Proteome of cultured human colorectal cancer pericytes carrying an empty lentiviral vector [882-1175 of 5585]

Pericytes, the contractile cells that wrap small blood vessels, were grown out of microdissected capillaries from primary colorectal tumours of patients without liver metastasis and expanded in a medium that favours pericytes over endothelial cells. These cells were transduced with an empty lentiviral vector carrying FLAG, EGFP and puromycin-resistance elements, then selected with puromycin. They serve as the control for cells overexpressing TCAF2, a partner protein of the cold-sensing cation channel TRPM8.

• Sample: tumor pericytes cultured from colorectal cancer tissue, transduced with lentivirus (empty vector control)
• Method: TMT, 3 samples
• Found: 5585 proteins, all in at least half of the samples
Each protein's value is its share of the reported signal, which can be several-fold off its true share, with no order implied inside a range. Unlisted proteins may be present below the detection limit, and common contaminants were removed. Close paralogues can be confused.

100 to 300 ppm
ACAD9 (Complex I assembly factor ACAD9, mitochondrial); ACADVL (Very long-chain specific acyl-CoA dehydrogenase, mitochondrial); ACAT1 (Acetyl-CoA acetyltransferase, mitochondrial); ACAT2 (Acetyl-CoA acetyltransferase, cytosolic); ACIN1 (Apoptotic chromatin condensation inducer in the nucleus); ACSL1 (Long-chain-fatty-acid--CoA ligase 1); ACTL6A (Actin-like protein 6A); ACTR1A (Alpha-centractin); ADSL (Adenylosuccinate lyase); AIMP1 (Aminoacyl tRNA synthase complex-interacting multifunctional protein 1); AK4 (Adenylate kinase 4, mitochondrial); ALDH2 (Aldehyde dehydrogenase, mitochondrial); ALDH7A1 (Alpha-aminoadipic semialdehyde dehydrogenase); ANXA7 (Annexin A7); AP1B1 (AP-1 complex subunit beta-1).
AP3D1 (AP-3 complex subunit delta-1); API5 (Apoptosis inhibitor 5); APRT (Adenine phosphoribosyltransferase); ARF5 (ADP-ribosylation factor 5); ARL8A (ADP-ribosylation factor-like protein 8A); ARPC1B (Actin-related protein 2/3 complex subunit 1B); ASNS (Asparagine synthetase [glutamine-hydrolyzing]); ATP2B1 (Plasma membrane calcium-transporting ATPase 1); ATP5PD (ATP synthase peripheral stalk subunit d, mitochondrial); ATXN2L (Ataxin-2-like protein); B2M (Beta-2-microglobulin); BAG2 (BAG family molecular chaperone regulator 2); BAZ1B (Tyrosine-protein kinase BAZ1B); BCLAF1 (Bcl-2-associated transcription factor 1); BOP1 (Ribosome biogenesis protein BOP1).
CALD1 (Caldesmon); CAMK2D (Calcium/calmodulin-dependent protein kinase type II subunit delta); CCPG1 (Cell cycle progression protein 1); CD59 (CD59 glycoprotein); CDC42 (Cell division control protein 42 homolog); CDC5L (Cell division cycle 5-like protein); CENPF (Centromere protein F); CLASP1 (CLIP-associating protein 1); CLIC4 (Chloride intracellular channel protein 4); CLIP1 (CAP-Gly domain-containing linker protein 1); CLPX (ATP-dependent clpX-like chaperone, mitochondrial); CLTA (Clathrin light chain A); CNDP2 (Cytosolic non-specific dipeptidase); CNPY2 (Protein canopy homolog 2); COA7 (Cytochrome c oxidase assembly factor 7).
COL12A1 (Collagen alpha-1(XII) chain); COL6A2 (Collagen alpha-2(VI) chain); COMT (Catechol O-methyltransferase); COPE (Coatomer subunit epsilon); COPS2 (COP9 signalosome complex subunit 2); CPSF6 (Cleavage and polyadenylation specificity factor subunit 6); CPT1A (Carnitine O-palmitoyltransferase 1, liver isoform); CSNK2B (Casein kinase II subunit beta); CSRP1 (Cysteine and glycine-rich protein 1); CSTF3 (Cleavage stimulation factor subunit 3); CTNNA1 (Catenin alpha-1); CUL2 (Cullin-2); CYC1 (Cytochrome c1, heme protein, mitochondrial); CYCS (Cytochrome c); DARS2 (Aspartate--tRNA ligase, mitochondrial).
DBI (Acyl-CoA-binding protein); DDX18 (ATP-dependent RNA helicase DDX18); DDX24 (ATP-dependent RNA helicase DDX24); DDX27 (Probable ATP-dependent RNA helicase DDX27); DDX47 (Probable ATP-dependent RNA helicase DDX47); DECR1 (2,4-dienoyl-CoA reductase [(3E)-enoyl-CoA-producing], mitochondrial); DHCR7 (7-dehydrocholesterol reductase); DIAPH1 (Protein diaphanous homolog 1); DNAJA1 (DnaJ homolog subfamily A member 1); DNAJB1 (DnaJ homolog subfamily B member 1); DNAJC8 (DnaJ homolog subfamily C member 8); DNM1L (Dynamin-1-like protein); DPP4 (Dipeptidyl peptidase 4); DRG1 (Developmentally-regulated GTP-binding protein 1); DTYMK (Thymidylate kinase).
DYNC1I2 (Cytoplasmic dynein 1 intermediate chain 2); EBNA1BP2 (Probable rRNA-processing protein EBP2); EFHD2 (EF-hand domain-containing protein D2); EGFR (Epidermal growth factor receptor); EHD4 (EH domain-containing protein 4); EIF2A (Eukaryotic translation initiation factor 2A); EIF3K (Eukaryotic translation initiation factor 3 subunit K); EIF4B (Eukaryotic translation initiation factor 4B); EIF4E (Eukaryotic translation initiation factor 4E); EIF6 (Eukaryotic translation initiation factor 6); ELOB (Elongin-B); ELOC (Elongin-C); EMD (Emerin); ENAH (Protein enabled homolog); EPB41L2 (Band 4.1-like protein 2).
ERGIC1 (Endoplasmic reticulum-Golgi intermediate compartment protein 1); ERH (Enhancer of rudimentary homolog); ESYT1 (Extended synaptotagmin-1); EWSR1 (RNA-binding protein EWS); EXOSC10 (Exosome complex component 10); FAM120A (Constitutive coactivator of PPAR-gamma-like protein 1); FAM3C (Protein FAM3C); FDPS (Farnesyl pyrophosphate synthase); FKBP3 (Peptidyl-prolyl cis-trans isomerase FKBP3); FLOT1 (Flotillin-1); FOCAD (Focadhesin); FTSJ3 (pre-rRNA 2'-O-ribose RNA methyltransferase FTSJ3); FUBP3 (Far upstream element-binding protein 3); FXR1 (RNA-binding protein FXR1); GBE1 (1,4-alpha-glucan-branching enzyme).
GFM1 (Elongation factor G, mitochondrial); GFPT1 (Glutamine--fructose-6-phosphate aminotransferase [isomerizing] 1); GLS (Glutaminase kidney isoform, mitochondrial); GNA13 (Guanine nucleotide-binding protein subunit alpha-13); GNL3 (Guanine nucleotide-binding protein-like 3); GOLGA3 (Golgin subfamily A member 3); GPS1 (COP9 signalosome complex subunit 1); GSTM3 (Glutathione S-transferase Mu 3); HDAC2 (Histone deacetylase 2); HM13 (Signal peptide peptidase); HP1BP3 (Heterochromatin protein 1-binding protein 3); HSDL2 (Hydroxysteroid dehydrogenase-like protein 2); IDH2 (Isocitrate dehydrogenase [NADP], mitochondrial); IDH3B (Isocitrate dehydrogenase [NAD] subunit beta, mitochondrial); IGF2BP3 (Insulin-like growth factor 2 mRNA-binding protein 3).
IKBIP (Inhibitor of nuclear factor kappa-B kinase-interacting protein); IPO4 (Importin-4); IRS2 (Insulin receptor substrate 2); ITGA2 (Integrin alpha-2); KHDRBS1 (KH domain-containing, RNA-binding, signal transduction-associated protein 1); KIF21A (Kinesin-like protein KIF21A); KLC1 (Kinesin light chain 1); KPNA4 (Importin subunit alpha-3); LAMB1 (Laminin subunit beta-1); LAMC1 (Laminin subunit gamma-1); LAMP1 (Lysosome-associated membrane glycoprotein 1); LBR (Delta(14)-sterol reductase LBR); LGALS3BP (Galectin-3-binding protein); LNPEP (Leucyl-cystinyl aminopeptidase); LRRC47 (Leucine-rich repeat-containing protein 47).
LYAR (Cell growth-regulating nucleolar protein); MAP2K3 (Dual specificity mitogen-activated protein kinase kinase 3); ME1 (NADP-dependent malic enzyme); MRPL12 (Large ribosomal subunit protein bL12m); MRPS22 (Small ribosomal subunit protein mS22); MRPS27 (Small ribosomal subunit protein mS27); MRPS5 (Small ribosomal subunit protein uS5m); MRTO4 (mRNA turnover protein 4 homolog); MSH2 (DNA mismatch repair protein Msh2); MTA2 (Metastasis-associated protein MTA2); MTDH (Protein LYRIC); MTPN (Myotrophin); MYO1B (Unconventional myosin-Ib); NANS (N-acetylneuraminate-9-phosphate synthase); NAPA (Alpha-soluble NSF attachment protein).
NCAPD2 (Condensin complex subunit 1); NCBP1 (Nuclear cap-binding protein subunit 1); NCEH1 (Neutral cholesterol ester hydrolase 1); NCLN (BOS complex subunit NCLN); NLN (Neurolysin, mitochondrial); NOC2L (Nucleolar complex protein 2 homolog); NSDHL (Sterol-4-alpha-carboxylate 3-dehydrogenase, decarboxylating); NSF (Vesicle-fusing ATPase); NSFL1C (NSFL1 cofactor p47); NUDT21 (Cleavage and polyadenylation specificity factor subunit 5); NUDT5 (ADP-sugar pyrophosphatase); NUP107 (Nuclear pore complex protein Nup107); NUP160 (Nuclear pore complex protein Nup160); NXF1 (Nuclear RNA export factor 1); OTUB1 (Ubiquitin thioesterase OTUB1).
P3H1 (Prolyl 3-hydroxylase 1); P4HA1 (Prolyl 4-hydroxylase subunit alpha-1); PABPN1 (Polyadenylate-binding protein 2); PAFAH1B1 (Platelet-activating factor acetylhydrolase IB subunit beta); PAFAH1B2 (Platelet-activating factor acetylhydrolase IB subunit alpha2); PAK2 (Serine/threonine-protein kinase PAK 2); PARN (Poly(A)-specific ribonuclease PARN); PCMT1 (Protein-L-isoaspartate(D-aspartate) O-methyltransferase); PDS5A (Sister chromatid cohesion protein PDS5 homolog A); PFAS (Phosphoribosylformylglycinamidine synthase); PFKM (ATP-dependent 6-phosphofructokinase, muscle type); PGAM5 (Serine/threonine-protein phosphatase PGAM5, mitochondrial); PITPNB (Phosphatidylinositol transfer protein beta isoform); PML (Protein PML); PMPCA (Mitochondrial-processing peptidase subunit alpha).
PMPCB (Mitochondrial-processing peptidase subunit beta); PNN (Pinin); POLR2A (DNA-directed RNA polymerase II subunit RPB1); PPA2 (Inorganic pyrophosphatase 2, mitochondrial); PPIF (Peptidyl-prolyl cis-trans isomerase F, mitochondrial); PPL (Periplakin); PPM1G (Protein phosphatase 1G); PPP2R2A (Serine/threonine-protein phosphatase 2A 55 kDa regulatory subunit B alpha isoform); PPP3CA (Protein phosphatase 3 catalytic subunit alpha); PRDX5 (Peroxiredoxin-5, mitochondrial); PRKAR1A (cAMP-dependent protein kinase type I-alpha regulatory subunit); PRMT5 (Protein arginine N-methyltransferase 5); PRP4K (Serine/threonine-protein kinase PRP4 homolog); PRPF3 (U4/U6 small nuclear ribonucleoprotein Prp3); PRPF4 (U4/U6 small nuclear ribonucleoprotein Prp4).
PRPF6 (Pre-mRNA-processing factor 6); PRRC2C (Protein PRRC2C); PSMB4 (Proteasome subunit beta type-4); PSMB6 (Proteasome subunit beta type-6); PSMB7 (Proteasome subunit beta type-7); PSMB8 (Proteasome subunit beta type-8); PSMD7 (26S proteasome non-ATPase regulatory subunit 7); PSMD8 (26S proteasome non-ATPase regulatory subunit 8); PSPC1 (Paraspeckle component 1); PTGES2 (Prostaglandin E synthase 2); PTPN11 (Tyrosine-protein phosphatase non-receptor type 11); PTTG1IP (Pituitary tumor-transforming gene 1 protein-interacting protein); RAB18 (Ras-related protein Rab-18); RAB1B (Ras-related protein Rab-1B); RAB32 (Ras-related protein Rab-32).
RAB6A (Ras-related protein Rab-6A); RAD21 (Double-strand-break repair protein rad21 homolog); RAI14 (Ankycorbin); RBBP7 (Histone-binding protein RBBP7); RBM10 (RNA-binding protein 10); RBM12 (RNA-binding protein 12); RBM25 (RNA-binding protein 25); RBM39 (RNA-binding protein 39); RCC2 (Protein RCC2); RIGI (Antiviral innate immune response receptor RIG-I); RNPEP (Aminopeptidase B); RO60 (RNA-binding protein RO60); RPL21 (Large ribosomal subunit protein eL21); RPL38 (Large ribosomal subunit protein eL38); RRP1B (Ribosomal RNA processing protein 1 homolog B).
S100A11 (Protein S100-A11); SAMM50 (Sorting and assembly machinery component 50 homolog); SARNP (SAP domain-containing ribonucleoprotein); SCARB2 (Lysosome membrane protein 2); SEC13 (Protein SEC13 homolog); SERPINB6 (Serpin B6); SF1 (Splicing factor 1); SF3A2 (Splicing factor 3A subunit 2); SFXN1 (Sideroflexin-1); SH3BGRL3 (SH3 domain-binding glutamic acid-rich-like protein 3); SKP1 (S-phase kinase-associated protein 1); SLC12A4 (Solute carrier family 12 member 4); SLC16A3 (Monocarboxylate transporter 4); SLC25A1 (Tricarboxylate transport protein, mitochondrial); SLIRP (SRA stem-loop-interacting RNA-binding protein, mitochondrial).
SMARCC1 (SWI/SNF complex subunit SMARCC1); SMC2 (Structural maintenance of chromosomes protein 2); SMS (Spermine synthase); SNRPA (U1 small nuclear ribonucleoprotein A); SNRPA1 (U2 small nuclear ribonucleoprotein A'); SNRPD1 (Small nuclear ribonucleoprotein Sm D1); SNRPF (Small nuclear ribonucleoprotein F); SON (Protein SON); SORD (Sorbitol dehydrogenase); SRP54 (Signal recognition particle subunit SRP54); SRPRB (Signal recognition particle receptor subunit beta); SRRT (Serrate RNA effector molecule homolog); SRSF9 (Serine/arginine-rich splicing factor 9); STAT3 (Signal transducer and activator of transcription 3); STAU1 (Double-stranded RNA-binding protein Staufen homolog 1).
STT3B (Dolichyl-diphosphooligosaccharide--protein glycosyltransferase subunit STT3B); STUB1 (E3 ubiquitin-protein ligase CHIP); SUCLA2 (Succinate--CoA ligase [ADP-forming] subunit beta, mitochondrial); SUCLG1 (Succinate--CoA ligase [ADP/GDP-forming] subunit alpha, mitochondrial); SUMO3 (Small ubiquitin-related modifier 3); TARDBP (TAR DNA-binding protein 43); TCERG1 (Transcription elongation regulator 1); TEX10 (Testis-expressed protein 10); TGFB1I1 (Transforming growth factor beta-1-induced transcript 1 protein); TM9SF3 (Transmembrane 9 superfamily member 3); TMED9 (Transmembrane emp24 domain-containing protein 9); TMEM214 (Transmembrane protein 214); TMEM237 (Transmembrane protein 237); TMEM33 (Transmembrane protein 33); TMX3 (Protein disulfide-isomerase TMX3).
TOMM22 (Mitochondrial import receptor subunit TOM22 homolog); TPP2 (Tripeptidyl-peptidase 2); TRIM26 (Tripartite motif-containing protein 26); TRIP12 (E3 ubiquitin-protein ligase TRIP12); TRIP13 (Pachytene checkpoint protein 2 homolog); TRPA1 (Transient receptor potential cation channel subfamily A member 1); TRPV2 (Transient receptor potential cation channel subfamily V member 2); TSN (Translin); TTLL12 (Tubulin--tyrosine ligase-like protein 12); TUBA4A (Tubulin alpha-4A chain); TXNL1 (Thioredoxin-like protein 1); UBAP2L (Ubiquitin-associated protein 2-like); UBE2K (Ubiquitin-conjugating enzyme E2 K); UBR5 (E3 ubiquitin-protein ligase UBR5); URB1 (Nucleolar pre-ribosomal-associated protein 1).
USO1 (General vesicular transport factor p115); USP9X (Ubiquitin carboxyl-terminal hydrolase 9X); UTP4 (U3 small nucleolar RNA-associated protein 4 homolog); VPS26A (Vacuolar protein sorting-associated protein 26A); WDR12 (Ribosome biogenesis protein WDR12); WDR3 (WD repeat-containing protein 3); WDR36 (WD repeat-containing protein 36); ZC3H15 (Zinc finger CCCH domain-containing protein 15); ZFR (Zinc finger RNA-binding protein).